== PE 18:1_14:1 ==

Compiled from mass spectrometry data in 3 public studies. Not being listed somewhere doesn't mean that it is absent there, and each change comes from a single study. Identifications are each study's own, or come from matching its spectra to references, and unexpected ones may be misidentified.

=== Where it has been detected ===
  MCF-7 cells (Homo sapiens) [1 study]
  T-47D cells (Homo sapiens) [1 study]
  A549 cells (Homo sapiens) [1 study]
  bone marrow-derived macrophages (Mus musculus) [1 study]

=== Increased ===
  TLR2 ligand (48 h) vs untreated [bone marrow-derived macrophages from male C57BL/6J mice]: 3.3× (n=4)
  TLR7 ligand (48 h) vs untreated [bone marrow-derived macrophages from male C57BL/6J mice]: 6× (n=4)
  TLR9 ligand (48 h) vs untreated [bone marrow-derived macrophages from male C57BL/6J mice]: 6.3× (n=4)
  TLR7 ligand (48 h) vs no ligand, both preloaded with acetylated LDL [bone marrow-derived macrophages from male C57BL/6J mice]: 1.7× (n=4)
  TLR9 ligand (48 h) vs no ligand, both preloaded with acetylated LDL [bone marrow-derived macrophages from male C57BL/6J mice]: 1.5× (n=4)
  TLR2 ligand (24 h) vs untreated [bone marrow-derived macrophages differentiated in culture from C57BL/6J mice]: 1.6× (n=4)
  TLR7 ligand (24 h) vs untreated [bone marrow-derived macrophages differentiated in culture from C57BL/6J mice]: 2× (n=4)
  TLR9 ligand (24 h) vs untreated [bone marrow-derived macrophages differentiated in culture from C57BL/6J mice]: 1.9× (n=4)
  TLR2 ligand (48 h) vs untreated [bone marrow-derived macrophages differentiated in culture from C57BL/6J mice]: 3.5× (n=4); this study has 2 more such comparisons
  TLR2 ligand (48 h) vs untreated, wild type [bone marrow-derived macrophages from C57BL/6J mice]: 3.3× (n=4)
  TLR4 ligand (48 h) vs untreated, wild type [bone marrow-derived macrophages from C57BL/6J mice]: 2× (n=4)
  TLR2 ligand (48 h) vs untreated, TRIF knockout [bone marrow-derived macrophages from C57BL/6J mice]: 3.3× (n=4)
  TLR3 ligand (48 h) vs untreated, TRIF knockout [bone marrow-derived macrophages from C57BL/6J mice]: 2.4× (n=4)
  TLR4 ligand (48 h) vs untreated, TRIF knockout [bone marrow-derived macrophages from C57BL/6J mice]: 3.5× (n=3)
  TLR2 ligand (48 h) vs untreated [bone marrow-derived macrophages from C57BL/6J mice]: 3.2× (n=4)
  TLR4 ligand (48 h) vs untreated [bone marrow-derived macrophages from C57BL/6J mice]: 2× (n=4)
  TLR7 ligand (48 h) vs untreated [bone marrow-derived macrophages from C57BL/6J mice]: 3.7× (n=4)
  TLR9 ligand (48 h) vs untreated [bone marrow-derived macrophages from C57BL/6J mice]: 3.3× (n=4)
  TLR4 ligand (48 h) vs untreated, in MyD88 knockout [bone marrow-derived macrophages from C57BL/6J mice]: 1.8× (n=4)
  TLR4 ligand vs untreated [bone marrow-derived macrophages from C57BL/6J mice, wild-type]: 2.8× (n=4)
  TLR4 ligand plus interferon-gamma vs untreated [bone marrow-derived macrophages from C57BL/6J mice, wild-type]: 2× (n=4)
  interferon-gamma vs untreated, in IFNAR knockout cells [bone marrow-derived macrophages from C57BL/6J mice, IFNAR knockout]: 1.6× (n=4)
  TLR4 ligand vs untreated, in IFNAR knockout cells [bone marrow-derived macrophages from C57BL/6J mice, IFNAR knockout]: 2.9× (n=4)
  TLR4 ligand plus interferon-gamma vs untreated, in IFNAR knockout cells [bone marrow-derived macrophages from C57BL/6J mice, IFNAR knockout]: 1.7× (n=4)

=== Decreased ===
  acetylated LDL preload vs untreated [bone marrow-derived macrophages from male C57BL/6J mice]: 1.8× (n=4)
  TLR3 ligand (48 h) vs untreated [bone marrow-derived macrophages differentiated in culture from C57BL/6J mice]: 1.7× (n=4)
  giredestrant (7 days) vs DMSO [human MCF-7 breast cancer cells]: 1.8× (n=4)
  giredestrant (14 days) vs DMSO [human MCF-7 breast cancer cells]: 1.7× (n=4)
  giredestrant (1 nM, 7 days) vs DMSO [human MCF-7 breast cancer cells]: 1.8× (n=4)
  giredestrant plus palbociclib (7 days) vs DMSO [human MCF-7 breast cancer cells]: 1.9× (n=4)